# Proteins co-purifying with HA-tagged MSIL4 from Arabidopsis thaliana plants versus untagged Col-0

MSIL4 is a Musashi-like RNA-binding protein with RRM domains. It acts redundantly with MSIL2 in Arabidopsis to regulate secondary cell wall formation, and it binds mRNAs of glucuronoxylan methyltransferases. HA-tagged MSIL4, expressed in a complemented msil2/4 mutant, was immunoprecipitated with anti-HA beads after light formaldehyde crosslinking. Untagged wild-type Col-0 plants served as the control for nonspecific binding.

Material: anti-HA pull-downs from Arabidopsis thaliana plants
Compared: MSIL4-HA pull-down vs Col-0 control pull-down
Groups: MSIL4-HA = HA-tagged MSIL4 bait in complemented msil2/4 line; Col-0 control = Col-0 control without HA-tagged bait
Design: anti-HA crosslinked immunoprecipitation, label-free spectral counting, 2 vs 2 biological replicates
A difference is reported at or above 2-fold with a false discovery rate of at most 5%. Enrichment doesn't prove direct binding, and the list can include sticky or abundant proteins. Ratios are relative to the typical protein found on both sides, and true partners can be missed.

Of 1559 proteins tested, 1 was enriched.

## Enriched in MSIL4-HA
At3g07810 (RNA-binding (RRM/RBD/RNP motifs) f...) [AT3G07810]; 68x

A protein that rises clearly above the untagged control is the RNA-binding protein At3g07810, which is the tagged MSIL4 bait. Its enrichment is largely confined to the MSIL4 pull-downs.